# Gallus gallus Xirp1 – Xin actin-binding repeat-containing protein 1

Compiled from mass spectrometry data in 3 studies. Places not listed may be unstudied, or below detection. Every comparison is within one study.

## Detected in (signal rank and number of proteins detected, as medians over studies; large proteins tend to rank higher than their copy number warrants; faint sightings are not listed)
  breast muscle [#180 of 400 (1 study)]
  skeletal muscle [#290 of 1000 (1 study)]
  midbrain [#2500 of 5800 (1 study)]